Title: Homo sapiens GDPGP1 (GDP-D-glucose phosphorylase 1) [Q6ZNW5]

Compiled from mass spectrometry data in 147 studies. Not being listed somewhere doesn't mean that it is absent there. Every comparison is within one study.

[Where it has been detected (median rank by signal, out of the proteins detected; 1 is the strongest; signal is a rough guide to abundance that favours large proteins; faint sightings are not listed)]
- jejunal mucosa [no. 1900 of 6400 (1 study)]
- A2780 cells [no. 2300 of 7600 (2 studies, 2000 to 2600)]
- anterior lens capsule [no. 2400 of 5500 (1 study)]
- LNCaP cells [no. 2600 of 6600 (3 studies, 240 to 4900)]
- subcutaneous adipose tissue [no. 2000 of 3900 (1 study)]
- mobilized peripheral blood CD34+ cells [no. 3100 of 8300 (1 study)]
- sperm [no. 2900 of 6800 (2 studies, 2800 to 3000)]
- JeKo-1 cells [no. 2600 of 5500 (1 study)]
- GAMG cells [no. 2900 of 6600 (1 study)]
- cultured adipocytes [no. 2800 of 6000 (1 study)]
- jejunal enterocytes [no. 2900 of 6200 (1 study)]
- frontal cortex [no. 3000 of 5500 (2 studies, 2100 to 3800)]
- nasal mucosa [no. 2600 of 4000 (1 study)]
- LNCaP AI cells [no. 3400 of 6700 (1 study)]
- cultured breast cell line [no. 3500 of 6900 (1 study)]
- Jurkat cells [no. 3400 of 6700 (4 studies, 2000 to 6000)]
- blastocyst [no. 3200 of 5800 (1 study)]
- A375 cells [no. 3800 of 8000 (2 studies, 2500 to 5100)]
- Flp-In 293 cells [no. 3700 of 7700 (1 study)]
- cerebral cortex [no. 3400 of 6100 (2 studies, 3000 to 3800)]
- HEK293 cells [no. 3900 of 8200 (10 studies, middle half 2200 to 4900)]
- Huh7 xenograft tumor (Homo sapiens with Mus musculus) [no. 2900 of 4400 (1 study)]
- naive T cells [no. 3200 of 5400 (1 study)]
- 2-cell embryo [no. 3400 of 6100 (1 study)]
- SD-1 cells [no. 3400 of 5700 (1 study)]
- jejunal enteroids [no. 3700 of 6700 (1 study)]
- brain [no. 3300 of 5500 (2 studies, 3000 to 3600)]
- H441 cells [no. 4000 of 7700 (2 studies, 3700 to 4200)]
- A549 cells [no. 3800 of 7200 (9 studies, middle half 3500 to 5100)]
- UT-7 cells [no. 3500 of 5900 (1 study)]
- HEK293T cells (Homo sapiens with Severe acute respiratory syndrome coronavirus 2) [no. 3300 of 5200 (1 study)]
- colon [no. 3200 of 4800 (1 study)]
- A549 cells (Homo sapiens with Influenza A virus) [no. 3400 of 5600 (1 study)]
- THP-1 macrophages [no. 3200 of 4900 (1 study)]
- NCI-H929 cells [no. 4300 of 8500 (1 study)]
- leukemic stem/progenitor cells [no. 4100 of 7800 (1 study)]
- 1321N1 cells [no. 4900 of 11000 (1 study)]
- HEL92.1.7 cells [no. 3600 of 5800 (1 study)]
- intestinal epithelial cell monolayers [no. 3500 of 5500 (1 study)]
- Merkel cell carcinoma xenograft tumor (Homo sapiens with Mus musculus) [no. 5000 of 11000 (1 study)]
- MV4-11 cells [no. 4200 of 7400 (1 study)]
- Ramos cells [no. 3900 of 6600 (1 study)]
- medulloblastoma [no. 4400 of 8200 (1 study)]
- lung [no. 4600 of 8800 (1 study)]
- RKO cells [no. 3800 of 5900 (1 study)]
- RS4;11 cells [no. 3700 of 5800 (1 study)]
- medulloblastoma tumor [no. 4500 of 8300 (1 study)]
- K562 cells [no. 3800 of 5900 (5 studies, 1300 to 4800)]
- microglia [no. 4200 of 7200 (1 study)]
- cerebral organoids [no. 4300 of 7800 (1 study)]
- skin organoid epidermis [no. 4200 of 7100 (1 study)]
- iPSC-derived macrophages [no. 4700 of 9100 (1 study)]
- hESC-derived organoids [no. 4200 of 7200 (1 study)]
- KM12C cells [no. 4100 of 6800 (1 study)]
- NCI-H2030 cells [no. 3800 of 5600 (2 studies, 3400 to 4100)]
- induced neurons [no. 4500 of 8000 (2 studies, 3400 to 5600)]
- memory T cells [no. 3700 of 5500 (1 study)]
- KG-1a cells [no. 3900 of 6000 (1 study)]
- HEK293T cells [no. 4500 of 7800 (11 studies, middle half 3400 to 5400)]
- JJN-3 cells [no. 4700 of 8400 (1 study)]
- MCF-7 cells [no. 4300 of 6900 (5 studies, 3400 to 5900)]
- breast tumor [no. 4200 of 6700 (1 study)]
- VCaP cells [no. 4400 of 7100 (1 study)]
- SH-SY5Y cells [no. 4500 of 7500 (1 study)]
- ovarian tumor [no. 4400 of 7300 (1 study)]
- cervical squamous cell carcinoma cells [no. 4200 of 6300 (1 study)]
- prefrontal cortex [no. 4900 of 8500 (1 study)]
- SK-MEL-28 cells [no. 5500 of 11000 (1 study)]
- iPSC-derived neurons [no. 4600 of 7600 (2 studies, 4100 to 5200)]
- intestinal organoid monolayers (Homo sapiens with microbial community) [no. 4200 of 6300 (1 study)]
- differentiated neural progenitor cells [no. 4100 of 5900 (1 study)]
- U2OS cells [no. 4800 of 7600 (2 studies, 3400 to 6100)]
- exocrine pancreas [no. 4500 of 6700 (1 study)]
- peripheral blood mononuclear cells [no. 4500 of 6600 (1 study)]
- BT-549 cells [no. 4600 of 7000 (1 study)]
- renal proximal tubular epithelial cells (Homo sapiens with BK polyomavirus) [no. 4800 of 7500 (1 study)]
- patient-derived tumoroids [no. 4500 of 6600 (1 study)]
- HEK293 Flp-In cells [no. 5100 of 8400 (1 study)]
- renal proximal tubular epithelial cells [no. 4800 of 7500 (1 study)]
- EBC-1 cells [no. 4700 of 7100 (1 study)]
- endothelial colony forming cells [no. 5100 of 8300 (1 study)]
- KM12SM cells [no. 4600 of 6700 (1 study)]
- D283 Med cells [no. 5500 of 9600 (1 study)]
- LM2 cells [no. 4800 of 7100 (1 study)]
- T47D cells [no. 4700 of 6900 (1 study)]
- pancreatic islets [no. 4800 of 6900 (1 study)]
- SK-N-BE(2) cells [no. 5000 of 7600 (1 study)]
- white matter [no. 4800 of 6900 (1 study)]
- melanoma cells [no. 5000 of 7400 (1 study)]
- HAP1 cells [no. 5100 of 7600 (1 study)]
- prostate cancer cells [no. 5800 of 9600 (1 study)]
- PANC-1 cells [no. 5500 of 8500 (2 studies, 5100 to 5800)]
- LS1034 cells [no. 5400 of 7900 (1 study)]
- OCI-Ly1 cells [no. 5400 of 7900 (1 study)]
- cultured cancer cells [no. 5600 of 8300 (1 study)]
- Huh7 cells [no. 6300 of 10000 (2 studies, 5400 to 7200)]
- LS180 cells [no. 6600 of 11000 (1 study)]
- SW1463 cells [no. 6000 of 8600 (1 study)]
- PSN1 cells [no. 6100 of 8900 (1 study)]
- head and neck squamous cell carcinoma tumor [no. 6300 of 9200 (1 study)]
- lymphoma cell lines [no. 6400 of 9100 (1 study)]

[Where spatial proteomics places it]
- cytosol [NCI-H2009 cells, HEK293 cells]
- cytoplasm [liver]

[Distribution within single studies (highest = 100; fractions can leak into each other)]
- T47D cells 100, HCC1143 cells 69, HCC38 cells 65, MCF7 cells 64, down to CAL-51 cells 40
- HCC1599 cells 100, HCC2157 cells 67, HCC1937 cells 60, SUM185PE cells 58, down to MDA-MB-231 cells 41
- A375 cells 100, G-361 cells 64, SK-MEL-3 cells 63, RPMI-7951 cells 58, down to SK-MEL-1 cells 48
- COG-LL-355h cells 100, TALL-104 cells 98, ALL-PO cells 90, NALM-6 cells 87, down to MOLT-17 cells 48
- PLC/PRF/5 cells 100, HuH-1 cells 33, HLF cells 17, Hep3B cells 15, down to HepG2 cells 5
- PLC/PRF/5 cells 100, HuH-1 cells 33, HLF cells 16, Hep3B cells 15, down to PH5CM-LTb1 cells 3

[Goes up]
- RTCB knockout vs non-targeting control, both pre-treated with interferon alpha [human A549 lung adenocarcinoma cells pre-treated with interferon alpha]: quantified only in RTCB KO (n=4)
- SARS-CoV-2 infection vs mock, both vehicle-treated [primary normal human bronchial epithelial cells (NHBE) grown in culture]: 2.2-fold (n=6)
- Torin vs DMSO [cultured human cells (FamC set)]: 1.4-fold (n=4)
- embryoid bodies vs iPSCs [embryoid bodies differentiated from human hi12 iPSCs vs human hi12 induced pluripotent stem cells]: 1.3-fold (n=3)
- heat shock vs control [crude chromatin fraction of human HEK293 cells]: 3.2-fold (n=3)
- heat shock followed by recovery vs control [crude chromatin fraction of human HEK293 cells]: 2.6-fold (n=3)
- PHD2 and GSTP1 double knockout vs control [human HT29 colorectal cancer cells]: 2.3-fold (n=3)
- Inflachromene (5 days) vs untreated [proliferative early-passage human IMR90 lung fibroblasts]: 1.5-fold (n=3)
- replicative senescent vs proliferative cells [human IMR90 lung fibroblasts]: 1.7-fold (n=4)
- Ngn2-induced neurons (18 days) vs hiPSCs [human hiPSC-derived Ngn2-induced neurons vs human hiPSCs]: 2.2-fold (n=2)
- day 4 vs day 0 of neuronal differentiation [H9 human embryonic stem cells differentiating into induced neurons by NGN2 induction]: 2-fold (n=2)
- day 6 vs day 0 of neuronal differentiation [H9 human embryonic stem cells differentiating into induced neurons by NGN2 induction]: 2.2-fold (n=2)
- day 8 vs day 0 of neuronal differentiation [H9 human embryonic stem cells differentiating into induced neurons by NGN2 induction]: 2.4-fold (n=2)
- day 10 vs day 0 of neuronal differentiation [H9 human embryonic stem cells differentiating into induced neurons by NGN2 induction]: 2.4-fold (n=2)
- day 12 vs day 0 of neuronal differentiation [H9 human embryonic stem cells differentiating into induced neurons by NGN2 induction]: 2.3-fold (n=2)
- LNCaP prostate cancer cells vs benign RWPE-1 cells, both in MEM [human LNCaP prostate cancer cells vs human RWPE-1 benign prostate epithelial cells]: 2-fold (n=3)
- long-term estrogen-deprived (LTED) cells in their own estrogen-free medium vs parental cells in normal medium [human MCF7 breast cancer cells]: 1.5-fold (n=3)
- long-term estrogen deprivation vs parental regular medium [human MCF7 breast cancer cells]: 1.6-fold (n=3)
- day 3 vs day 0 of neuronal induction, 2D culture [human ReNcell neural stem cells differentiated into neurons]: 1.5-fold (n=2)
- day 8 vs day 0 of neuronal induction, 2D culture [human ReNcell neural stem cells differentiated into neurons]: 1.5-fold (n=2)
- day 18 vs day 0 of neuronal induction, 2D culture [human ReNcell neural stem cells differentiated into neurons]: 1.5-fold (n=2)
- differentiated vs undifferentiated, wild type [human SH-SY5Y neuroblastoma cells]: 1.9-fold (n=3)
- differentiation for 10 days vs undifferentiated, wild type [human SH-SY5Y neuroblastoma cells]: 3.4-fold (n=3)
- MVA infection (4 h) vs mock-infected (4 h) [PMA-differentiated human THP-1 macrophages]: 1.7-fold (n=2)
- MVA infection (12 h) vs mock-infected (12 h) [PMA-differentiated human THP-1 macrophages]: 2.3-fold (n=2)
- MVA infection with cytosine arabinoside (12 h) vs mock-infected (12 h) [PMA-differentiated human THP-1 macrophages]: 2.4-fold (n=2)
- temozolomide for 6 days vs untreated [human U251 glioblastoma cells under continuous temozolomide treatment]: 2-fold (n=5)
- temozolomide for 10 days vs untreated [human U251 glioblastoma cells under continuous temozolomide treatment]: 1.6-fold (n=5)
- temozolomide for 13 days vs untreated [human U251 glioblastoma cells under continuous temozolomide treatment]: 1.5-fold (n=5)
- TA shRNA knockdown vs no knockdown, both with doxycycline for 9 days [human WaGa Merkel cell carcinoma cells]: 1.9-fold (n=3)

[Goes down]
- EBV infection (2 days) vs uninfected [primary B cells isolated from human peripheral blood and cultured]: 1.6-fold (n=3)
- EBV infection (4 days) vs uninfected [primary B cells isolated from human peripheral blood and cultured]: 1.7-fold (n=3)
- EBV infection (7 days) vs uninfected [primary B cells isolated from human peripheral blood and cultured]: 1.7-fold (n=3)
- EBV infection (14 days) vs uninfected [primary B cells isolated from human peripheral blood and cultured]: 1.6-fold (n=3)
- iPSC 201B7 vs parental dermal fibroblasts [human induced pluripotent stem cells 201B7 vs human dermal fibroblasts HDF1388 in culture]: 2.3-fold (n=3)
- iPSC-derived endothelial cells (day 21) vs undifferentiated iPSCs [human iPSC-derived endothelial cells vs human induced pluripotent stem cells]: 5-fold (n=3)
- day 7 of differentiation vs day 0 iPSCs [human Ff-I01 iPSCs differentiated into hepatocyte-like cells in 2D culture]: 1.7-fold (n=3)
- day 9 of differentiation vs day 0 iPSCs [human Ff-I01 iPSCs differentiated into hepatocyte-like cells in 2D culture]: 1.7-fold (n=3)
- day 17 of differentiation vs day 0 iPSCs [human Ff-I01 iPSCs differentiated into hepatocyte-like cells in 2D culture]: 2.3-fold (n=2)
- day 21 of differentiation vs day 0 iPSCs [human Ff-I01 iPSCs differentiated into hepatocyte-like cells in 2D culture]: 1.6-fold (n=3)
- heat shock (1 h recovery) vs mock shock [NP-40-soluble proteins of human K562 cells]: 1.4-fold (n=3)
- 10 µM TBBPA vs DMSO (8 days) [in vitro differentiated human SGBS adipocytes]: 2.1-fold (n=4)

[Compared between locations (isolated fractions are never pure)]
- nucleus vs cytosol, resting cells [Homo sapiens CD4+ T cells]: 5.2-fold lower (n=3)
- membrane/organelle fraction vs cytosol, resting cells [Homo sapiens CD4+ T cells]: 3.3-fold lower (n=3)
- ductal organoids vs exocrine tissue [Homo sapiens]: quantified only in Ductal organoids (n=2)